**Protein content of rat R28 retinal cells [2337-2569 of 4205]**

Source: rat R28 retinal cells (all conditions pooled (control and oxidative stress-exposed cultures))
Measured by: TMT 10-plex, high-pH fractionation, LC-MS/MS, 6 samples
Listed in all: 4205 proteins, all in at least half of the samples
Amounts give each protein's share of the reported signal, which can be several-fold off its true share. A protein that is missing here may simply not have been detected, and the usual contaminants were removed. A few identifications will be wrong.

Acadsb – Short/branched chain-specific acyl-CoA dehydrogenase, mitochondrial [A0A0A0MY00]; 61 ppm
Xrcc5 – X-ray repair cross-complementing protein 5 [G3V817]; 61 ppm
Chchd6 – MICOS complex subunit Mic25 [A0A8I5Y7K5]; 61 ppm
Prps2 – ribose-phosphate diphosphokinase [A0A8L2Q1L2]; 60 ppm
Dnajc1 – DnaJ heat shock protein family (Hsp40) member C1 [A0A8I6GKI7]; 60 ppm
Ppil4 – Peptidyl-prolyl cis-trans isomerase [D4AEG3]; 60 ppm
RGD1311703 – Small acidic protein [A0A8I6AVK1]; 60 ppm
LOC100359583 – Prothymosin alpha [A0A8L2UMZ6]; 60 ppm
Ptp4a2 – Protein tyrosine phosphatase type IVA 2 [A0A8I6B5G4]; 60 ppm
Ube2e3 – Ubiquitin-conjugating enzyme E2E 3 [F7F5A1]; 60 ppm
Rab24 – RAB24, member RAS oncogene family [A0A096MKB0]; 60 ppm
Psmb3 – Proteasome subunit beta [A0A8I6AA71]; 60 ppm
Chmp1a – Charged multivesicular body protein 1a [D4AE79]; 60 ppm
Rbm34 – RNA-binding protein 34 [A0A8I6A778]; 60 ppm
Ndc1 – Nucleoporin NDC1 [A0A8I5Y4T5]; 60 ppm
Mmp14 – Matrix metalloproteinase-14 [A0A8I5ZRB7]; 60 ppm
Crk – Adapter molecule crk [A0A8I6ANJ0]; 60 ppm
LOC100911313 – Regulator of microtubule dynamics protein 3 [M0R718]; 60 ppm
Vps33a – Vacuolar protein sorting 33 homolog A (S. cerevisiae) [Q3KRF0]; 60 ppm
Upf2 – UPF2, regulator of nonsense mediated mRNA decay [A0A0U1RRS6]; 59 ppm
Dnpep – Aspartyl aminopeptidase [F7FML8]; 59 ppm
Vps18 – Vacuolar protein sorting-associated protein 18 homolog [B5DFJ4]; 59 ppm
MGC116121 – Similar to RIKEN cDNA 2700062C07 [A0A8I5ZLC9]; 59 ppm
Specc1 – Sperm antigen with calponin homology and coiled-coil domains 1 [Q4KLM7]; 59 ppm
Iqgap3 – IQ motif-containing GTPase-activating protein 3 [A0A8I6AAA8]; 59 ppm
Mrps16 – Mitochondrial ribosomal protein S16 [D4A7X1]; 59 ppm
Setd1a – SET domain-containing 1A, histone lysine methyltransferase [A0A0G2K6T6]; 59 ppm
Akt1 – RAC-alpha serine/threonine-protein kinase [A0A8L2QJ86]; 59 ppm
Mcts1 – Malignant T-cell-amplified sequence [A0A0G2K724]; 59 ppm
Nlrx1 – NLR family member X1 [A0A0G2K1Q1]; 59 ppm
Rab4a – Ras-related protein Rab-4 [A0A8I5ZK92]; 59 ppm
Ppp2r2a – Serine/threonine-protein phosphatase 2A 55 kDa regulatory subunit B [A0A8I6AAF9]; 59 ppm
Ciapin1 – Anamorsin [A0A8I6ASY3]; 59 ppm
Rab12 – Ras-related protein Rab-12 [D4A376]; 59 ppm
PVR – Tumor-associated glycoprotein E4 [Q9R1E1]; 59 ppm
Stxbp3 – Syntaxin binding protein 3, isoform CRA_a [Q99PV2]; 59 ppm
ENSRNOG00000066942 – Cytochrome c oxidase subunit [D3ZSB0]; 58 ppm
Mospd2 – Motile sperm domain containing 2 [A0A0G2K8D1]; 58 ppm
Ccdc93 – Coiled-coil domain-containing protein 93 [A0A8I6AGT4]; 58 ppm
Dpy19l3 – Dpy-19-like C-mannosyltransferase 3 [D4A9G5]; 58 ppm
Cdk5 – Cyclin-dependent kinase 5 [A0A8I5Y6S3]; 58 ppm
Ghdc – GH3 domain-containing [D3ZX06]; 58 ppm
Pde12 – 2,5-phosphodiesterase 12 [A0A8L2R6N5]; 58 ppm
Ep300 – histone acetyltransferase [A0A8I6G641]; 58 ppm
Fchsd2 – FCH and double SH3 domains 2 [D3ZCY3]; 58 ppm
Senp1 – SUMO-specific peptidase 1 [F1LVT6]; 58 ppm
Drg1 – Developmentally regulated GTP binding protein 1 [Q5I0F0]; 58 ppm
Apeh – Acylamino-acid-releasing enzyme [B2GVB7]; 58 ppm
Polr3b – DNA-directed RNA polymerase subunit beta [D3ZV30]; 58 ppm
Yeats4 – YEATS domain containing 4 (Predicted), isoform CRA_b [A0A8I6GLW6]; 58 ppm
Mgst1 – Microsomal glutathione S-transferase 1 [A0A8I6ALY9]; 58 ppm
Ccbl2 – Kynurenine--oxoglutarate transaminase 3 [A0A8I5ZUT0]; 58 ppm
Cox5b – Cytochrome c oxidase subunit 5B, mitochondrial [A0A8L2QBW2]; 57 ppm
LOC100911485 – Mitofusin 2 [Q6IRL2]; 57 ppm
Cdkal1 – tRNA-t(6)A37 methylthiotransferase [F1LV76]; 57 ppm
Mettl3 – Methyltransferase 3, N6-adenosine-methyltransferase complex catalytic subunit [F7FFC6]; 57 ppm
RGD1564420 – WASH complex subunit 5 [F1M1B3]; 57 ppm
Eif2b2 – Eukaryotic translation initiation factor 2B, subunit 2 beta [Q6IRS8]; 57 ppm
Zrf2 – DnaJ homolog subfamily C member 2 [A0A0G2JSM0]; 57 ppm
Dab2ip – Disabled homolog 2-interacting protein [A0A0G2JTS0]; 57 ppm
Ccdc124 – Coiled-coil domain-containing 124 [D3ZUL1]; 57 ppm
Man2a2 – Alpha-mannosidase [D4A4J3]; 57 ppm
Spty2d1 – Protein SPT2 homolog [A0A8I6AF29]; 57 ppm
Ireb2 – Iron-responsive element-binding protein 2 [A0A8I5ZQ27]; 57 ppm
Usp19 – Ubiquitin carboxyl-terminal hydrolase 19 [A0A0G2JVN4]; 57 ppm
Col4a2 – Collagen type IV alpha 2 chain [A0A8I6AVZ9]; 56 ppm
Nsrp1 – Nuclear speckle splicing regulatory protein 1 [A0A8I6A7W2]; 56 ppm
Camk2g – calcium/calmodulin-dependent protein kinase [A0A8I5ZV59]; 56 ppm
Arhgef12 – Rho guanine nucleotide exchange factor 12 [D3ZYR0]; 56 ppm
Man1a2 – alpha-1,2-Mannosidase [A0A8I6ANZ7]; 56 ppm
Nfib – Nuclear factor 1 [O70186]; 56 ppm
LOC499770 – SPOUT domain-containing methyltransferase 1 [A0A8I5ZVR0]; 56 ppm
Mrps11 – Mitochondrial ribosomal protein S11 [D4A040]; 56 ppm
Ppp1cb – Serine/threonine-protein phosphatase [A0A8I5ZJA1]; 56 ppm
Mafk – MAFK [Q8K4B3]; 56 ppm
Myadm – Myadm protein [Q05BA4]; 56 ppm
Dctn3 – Dynactin subunit 3 [A0A8I6ACK1]; 56 ppm
Ndrg1 – Protein NDRG1 [A0A1W2Q6A2]; 56 ppm
Lrrc1 – Leucine-rich repeat-containing 1 [A0A8I6GGE9]; 56 ppm
Bnip1 – Vesicle transport protein SEC20 [A0A8I6AJX7]; 56 ppm
Vps11 – Vps11 protein [D3ZTB4]; 56 ppm
Rpap3 – RNA polymerase II-associated protein 3 [A0A8I5ZNH5]; 56 ppm
Erbb2 – Receptor protein-tyrosine kinase [Q8K3F9]; 56 ppm
Taf3 [D3ZPB7]; 56 ppm
Exosc7 – Exosome component 7 [G3V6K3]; 56 ppm
Appl1 – Adaptor protein, phosphotyrosine-interacting with PH domain and leucine zipper 1 [D3ZWA8]; 56 ppm
Huwe1 – HECT-type E3 ubiquitin transferase [E9PSZ5]; 55 ppm
Pno1 – RNA-binding protein PNO1 [R9PXS8]; 55 ppm
RGD1309188 – Histone-arginine methyltransferase CARM1 [D3ZEG8]; 55 ppm
Gmppa – Mannose-1-phosphate guanyltransferase alpha [A0A8I5ZKL2]; 55 ppm
Cep170 – Centrosomal protein 170 [A0A0G2K315]; 55 ppm
Atad5 – ATPase family, AAA domain-containing 5 [D4A058]; 55 ppm
Cspg4 – Chondroitin sulfate proteoglycan 4 [F1LS79]; 55 ppm
Cdc23 – CDC23 (Cell division cycle 23, yeast, homolog), isoform CRA_b [A0A8I5ZTG0]; 55 ppm
Trappc11 – Trafficking protein particle complex subunit 11 [D3ZHI8]; 55 ppm
Sec16a – Protein transport protein sec16 [A0A8I5ZPJ7]; 55 ppm
Cwc27 – Spliceosome-associated protein CWC27 homolog [A0A8L2Q9Q6]; 55 ppm
Nubpl – NUBP iron-sulfur cluster assembly factor-like [A0A8I6ARC8]; 55 ppm
Htatsf1 – HIV TAT specific factor 1 (Predicted) [D4A997]; 55 ppm
Hibadh – 3-hydroxyisobutyrate dehydrogenase [A0A8L2Q4S5]; 55 ppm
Heatr3 – HEAT repeat-containing 3 [D3ZV81]; 55 ppm
Sugp2 – SURP and G patch domain-containing 2 [D3ZJH2]; 54 ppm
Rmdn1 – Regulator of microtubule dynamics protein 1 [A0A0G2K167]; 54 ppm
Rp9 – RP9, pre-mRNA-splicing factor [F1LYD8]; 54 ppm
Pdp1 – [Pyruvate dehydrogenase [acetyl-transferring]]-phosphatase 1, mitochondrial [O88483]; 54 ppm
Cmas – N-acylneuraminate cytidylyltransferase [Q5M963]; 54 ppm
Mad2l1 – MAD2 (Mitotic arrest deficient, homolog)-like 1 (Yeast) (Predicted), isoform CRA_a [D4ACM2]; 54 ppm
Pcid2 – PCI domain-containing protein 2 [A0A8I5ZTF8]; 54 ppm
Pold1 – DNA polymerase [G3V8M1]; 54 ppm
Selenos – Selenoprotein S [A0A0G2K953]; 54 ppm
Lamtor2 – Late endosomal/lysosomal adaptor, MAPK and MTOR activator 2 [A0A1B0GWT7]; 54 ppm
Rars2 – arginine--tRNA ligase [A0A8I6G1M5]; 54 ppm
Gtf3c2 – General transcription factor IIIC subunit 2 [A0A0G2K679]; 53 ppm
Sbno1 – Protein strawberry notch homolog 1 [A0A0G2K3C0]; 53 ppm
Ror2 – Receptor tyrosine kinase-like orphan receptor 2 [A0A8I5ZRJ7]; 53 ppm
Arfgef1 – Brefeldin A-inhibited guanine nucleotide-exchange protein 1 [A0A8L2Q3C5]; 53 ppm
Pcdha1 – Cadherin-related neuronal receptor 1 [Q767J1]; 53 ppm
Ero1lb – Endoplasmic reticulum oxidoreductase 1 beta [A0A8I6GLG0]; 53 ppm
Ahsa1 – Activator of Hsp90 ATPase activity 1 [B0BN63]; 53 ppm
Slc25a10 – Mitochondrial dicarboxylate carrier [A0A8I5Y824]; 53 ppm
Chaf1b – Chromatin assembly factor 1 subunit B [Q4V8B4]; 53 ppm
Tubb6 – Tubulin beta chain [Q4QQV0]; 53 ppm
Vps35 – Vacuolar protein sorting-associated protein 35 [G3V8A5]; 53 ppm
Gle1 – mRNA export factor GLE1 [A0A8I6A4N4]; 53 ppm
Nae1 – NEDD8-activating enzyme E1 regulatory subunit [A0A8I6A0P5]; 53 ppm
Wdhd1 – WD repeat and HMG-box DNA-binding protein 1 [A0A8I6A4W0]; 53 ppm
Gmppb – GDP-mannose pyrophosphorylase B [D4A746]; 53 ppm
Hm13 – Histocompatibility minor 13 [A0A8I6AEK7]; 53 ppm
Carhsp1 – Calcium-regulated heat stable protein 1 [A0A8I5ZNQ8]; 53 ppm
Sp110 – Sp110 nuclear body protein [R9PXZ9]; 53 ppm
Gmeb2 – Glucocorticoid modulatory element-binding protein 2 [D3ZPD9]; 52 ppm
Gnl3l – Guanine nucleotide binding protein-like 3 (nucleolar)-like [D3ZMZ9]; 52 ppm
Lrrc8a – Volume-regulated anion channel subunit LRRC8A [A0A8L2R553]; 52 ppm
B2m – Beta-2-microglobulin [A0A8I6A949]; 52 ppm
Rtcd1 – RNA 3-terminal-phosphate cyclase (ATP) [F6PU86]; 52 ppm
Tor1aip2 – Torsin-1A-interacting protein 2 [A0A8I6B1H8]; 52 ppm
Cecr5 – Haloacid dehalogenase-like hydrolase domain-containing 5 [D3ZQB6]; 52 ppm
Rp2 – Protein XRP2 [D3ZTJ0]; 52 ppm
Ndufa7l – NADH dehydrogenase [ubiquinone] 1 alpha subcomplex subunit 7 [A9UMV9]; 52 ppm
Eif2s3y – protein-synthesizing GTPase [A0A8I6AZV4]; 52 ppm
Cdc16 – CDC16 cell division cycle 16 homolog (S. cerevisiae) [Q4V884]; 52 ppm
Rpl7l1 – RCG43676, isoform CRA_a [D4A1K2]; 52 ppm
Pum1 – Pumilio RNA-binding family member 1 [A0A8I6ALN0]; 52 ppm
Dnajc5 – DnaJ (Hsp40) homolog, subfamily C, member 5, isoform CRA_a [A0A0G2JX56]; 52 ppm
Pbk – PDZ-binding kinase [A1L1J7]; 52 ppm
Wasf2 – Wiskott-Aldrich syndrome protein family member [Q5FWU0]; 52 ppm
Cenpc – Centromere protein C [Q66LH7]; 51 ppm
Elmsan1 – Mitotic deacetylase-associated SANT domain protein [D4ACA6]; 51 ppm
Isy1 – Pre-mRNA-splicing factor ISY1 homolog [A0A8I5ZL45]; 51 ppm
Eif4h – Eukaryotic translation initiation factor 4H [A0A8L2QL20]; 51 ppm
Hdgfl3 – Hepatoma-derived growth factor-related protein 3 [A0A8I6A3M9]; 51 ppm
Pip5k1a – Phosphatidylinositol 4-phosphate 5-kinase type-1 alpha [A0A8I6ANU4]; 51 ppm
Pnkp – Polynucleotide kinase 3-phosphatase [F7F4C1]; 51 ppm
Bpnt1 – 3(2),5-bisphosphate nucleotidase 1 [A0A8I5ZPR2]; 51 ppm
Vps45 – Vacuolar protein sorting-associated protein 45 [A0A8I5ZNB9]; 51 ppm
Maged2 – MAGE family member D2 [Q3B7U1]; 51 ppm
Gtf2f1 – Transcription initiation factor IIF subunit alpha [A0A8I5Y917]; 51 ppm
LOC100361505 – NADH dehydrogenase [ubiquinone] iron-sulfur protein 5 [B5DEL8]; 51 ppm
St14 – ST14 transmembrane serine protease matriptase [A0A8I6AEJ8]; 51 ppm
Krt8 – Keratin, type II cytoskeletal 8 [A0A8I6G4D8]; 51 ppm
Snrpd1 – Small nuclear ribonucleoprotein Sm D1 [B2RZB7]; 51 ppm
Mxra7 – Matrix-remodeling-associated 7 [A0A8I6GB26]; 51 ppm
Wdr3 – WD repeat domain 3 [D4A106]; 51 ppm
Ociad2 – OCIA domain-containing 2 [A0A8I5ZV64]; 51 ppm
Mipep – Mitochondrial intermediate peptidase [F1LPX0]; 51 ppm
Tmem2 – hyaluronoglucosaminidase [A0A0G2JZA7]; 51 ppm
Ptges2 – Prostaglandin E synthase 2 [D4AE56]; 50 ppm
Ino80 – Chromatin-remodeling ATPase INO80 [D4A6Q6]; 50 ppm
Eif4a2 – RNA helicase [A0A0G2K8B7]; 50 ppm
Thoc7 – THO complex subunit 7 homolog [F1LXS6]; 50 ppm
Mcur1 – Mitochondrial calcium uniporter regulator 1 [D3ZEJ2]; 50 ppm
Bax – Apoptosis regulator BAX [G3V8T9]; 50 ppm
Actr1b – ARP1 actin-related protein 1 homolog B (Yeast) [B2RYJ7]; 50 ppm
Pfkl – ATP-dependent 6-phosphofructokinase [Q6P783]; 50 ppm
Ptbp3 – Polypyrimidine tract-binding protein 3 [A0A8L2UJS5]; 50 ppm
Btbd1 – BTB (POZ) domain containing 1 [Q5RKI2]; 50 ppm
Med17 – Mediator of RNA polymerase II transcription subunit 17 [D4ABU0]; 50 ppm
Gbas – Glioblastoma amplified sequence [Q5RK08]; 50 ppm
LOC100151767 – LOC100151767 protein [B1WC13]; 50 ppm
Rab5a – Ras-related protein Rab-5A [A0A8I5ZS76]; 50 ppm
RGD1308134 – RCG33221, isoform CRA_c [B0BNM4]; 50 ppm
Kif22 – Kinesin-like protein [A0A8I6AAU1]; 50 ppm
Coa3 – Cytochrome c oxidase assembly factor 3 [D3Z9I1]; 50 ppm
Thbs1 – Thrombospondin 1 [A0A0G2JV24]; 50 ppm
Mcm3ap – Minichromosome maintenance complex component 3-associated protein [A0A0G2JV99]; 50 ppm
Tm9sf2 – Transmembrane 9 superfamily member [A0A8I6A1N3]; 50 ppm
Txndc16 – Thioredoxin domain-containing 16 [D3ZQK4]; 49 ppm
Nt5dc3 – 5-nucleotidase domain-containing 3 [D3ZAI6]; 49 ppm
Ephx1 – Epoxide hydrolase [A0A8I5ZSE7]; 49 ppm
Pik3c3 – Phosphatidylinositol 3-kinase catalytic subunit type 3 [A0A8L2QUD7]; 49 ppm
Senp7 – Sentrin-specific protease 7 [A0A8I5ZZN8]; 49 ppm
Mob1b – MOB kinase activator 1A [A0A8L2R5B0]; 49 ppm
Ttyh3 – Protein tweety homolog [D4A383]; 49 ppm
Ube2e1 – Ubiquitin-conjugating enzyme E2E 1 [F1M3L4]; 49 ppm
Tap1 – Antigen peptide transporter 1 [P97949]; 49 ppm
Mapk9 – Stress-activated protein kinase JNK [Q6P727]; 49 ppm
Atp5me – ATP synthase subunit e, mitochondrial [A0A8L2UH34]; 49 ppm
Pdk2 – Protein-serine/threonine kinase [A0A8I6AJH2]; 49 ppm
Rhoc – Ras homolog family member C [B2RYP0]; 49 ppm
Nmnat1 – Nicotinamide-nucleotide adenylyltransferase [Q32WF6]; 49 ppm
Zc2hc1a – Zinc finger, C2HC-type-containing 1A [A0A0G2K782]; 49 ppm
Eif3k – Eukaryotic translation initiation factor 3 subunit K [A0A8I5ZX76]; 49 ppm
Tsr1 – TSR1, ribosome maturation factor [D3ZEM8]; 49 ppm
Pigx – Phosphatidylinositol-glycan biosynthesis class X protein [A0A8I5ZTP4]; 49 ppm
Adgrl3 – Adhesion G protein-coupled receptor L3 [D3ZH59]; 49 ppm
Ptpmt1 – Phosphatidylglycerophosphatase and protein-tyrosine phosphatase 1 [G3V7B6]; 49 ppm
Lbhd1 – RCG48016, isoform CRA_b [A0A8I5Y8U8]; 49 ppm
Ifitm2 – Interferon-induced transmembrane protein 2 [Q9R175]; 49 ppm
Usp9x – ubiquitinyl hydrolase 1 [A0A0G2K2C7]; 48 ppm
Gpaa1 – Glycosylphosphatidylinositol anchor attachment 1 [A0A8I6A119]; 48 ppm
Prdx6 – Peroxiredoxin-6 [A0A8I5ZYW1]; 48 ppm
Lsm12 – LSM12 homolog [A0A8I6GM11]; 48 ppm
Ppp4r2 – Protein phosphatase 4, regulatory subunit 2 [D4A8H5]; 48 ppm
Fkbp7 – peptidylprolyl isomerase [A0A8I6A5N3]; 48 ppm
Eif3m – Eukaryotic translation initiation factor 3 subunit M [A0A8I5ZR56]; 48 ppm
Dnajb14 – DnaJ heat shock protein family (Hsp40) member B14 [A0A0G2JTM9]; 48 ppm
Kat6a – Histone acetyltransferase [A0A0G2K1C6]; 48 ppm
RGD1560402 – Phosphoglycerate kinase [M0R6Y8]; 48 ppm
Apoo – MICOS complex subunit [M0R7V3]; 48 ppm
Extl2 – Exostosin-like glycosyltransferase 2 [F7F8T0]; 48 ppm
Dpysl3 – Dihydropyrimidinase-like 3, isoform CRA_b [A0A8I6AUS8]; 48 ppm
Tnpo3 – Transportin 3 [A0A8I6G251]; 48 ppm
Vkorc1l1 – vitamin-K-epoxide reductase (warfarin-sensitive) [A0A8L2UQ18]; 48 ppm
Gys1 – Glycogen [starch] synthase [A0A8I5ZWA2]; 48 ppm
Tle3 – Transducin-like enhancer protein 3 [A0A8I6AEG3]; 48 ppm
Exd2 – Exdl2 protein [B2GUW4]; 48 ppm
Cbx1 – Chromobox 1 [A0A8I5ZM96]; 48 ppm
Zfp592 – Zinc finger protein 592 [D3ZJG8]; 48 ppm
Ogfod3 – 2-oxoglutarate and iron-dependent oxygenase domain-containing protein 3 [A0A8I6GJA4]; 47 ppm
Mrpl43 – Mitochondrial ribosomal protein L43 [D3ZXF8]; 47 ppm
Smpd4 – Sphingomyelin phosphodiesterase 4 [A0A8I5ZXZ7]; 47 ppm
Pi4k2a – Phosphatidylinositol 4-kinase type 2 [A0A8I6GL94]; 47 ppm
Sap30bp – SAP30-binding protein [A0A8I5ZR14]; 47 ppm